pcaR – Transcription regulatory protein (Pca regulon) in Pseudomonas putida

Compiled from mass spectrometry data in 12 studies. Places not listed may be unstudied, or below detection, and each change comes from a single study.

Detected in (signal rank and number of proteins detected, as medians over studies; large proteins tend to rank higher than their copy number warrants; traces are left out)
  cultured cells — no. 1100 of 2000 (12 studies, middle half 940 to 1300)

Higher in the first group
  L-malate added to D-alanine vs D-alanine alone — engineered Pseudomonas putida KT2440 strain grown in M9 minimal medium — 2.5x (n=3)
  glucose with acetate vs glucose alone — Pseudomonas putida KT2440 wild-type strain cultures — 3.6x (n=3)
  CRISPRi PP_0751+PP_4192 vs control strain — Pseudomonas putida KT2440 CRISPRi strains engineered for isoprenol production — 1.7x (n=3)

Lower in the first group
  isoprenol vs no isoprenol — Pseudomonas putida KT2440 strain HGL0496 cultured in M9 glucose medium — 2.4x (n=3)
  isoprenol vs no isoprenol — Pseudomonas putida KT2440 strain HGL0500 cultured in M9 glucose medium — 2.2x (n=3)
  isoprenol vs no isoprenol — Pseudomonas putida KT2440 strain HGL0638 cultured in M9 glucose medium — 2x (n=3)
  isoprenol vs no isoprenol — Pseudomonas putida KT2440 strain HGL0640 cultured in M9 glucose medium — 2.1x (n=3)
  CRISPRi PP_0368+PP_0528+PP_0812 vs control strain — Pseudomonas putida KT2440 CRISPRi strains engineered for isoprenol production — 2.2x (n=3)
  CRISPRi PP_0368+PP_0751+PP_0812+PP_0815 vs control strain — Pseudomonas putida KT2440 CRISPRi strains engineered for isoprenol production — 1.5x (n=3)
  CRISPRi PP_0368+PP_0751+PP_0812 vs control strain — Pseudomonas putida KT2440 CRISPRi strains engineered for isoprenol production — 1.7x (n=3)
  CRISPRi PP_0368+PP_0751+PP_4189 vs control strain — Pseudomonas putida KT2440 CRISPRi strains engineered for isoprenol production — 2.6x (n=3)
  CRISPRi PP_0812+PP_0813 vs control strain — Pseudomonas putida KT2440 CRISPRi strains engineered for isoprenol production — 4.2x (n=3)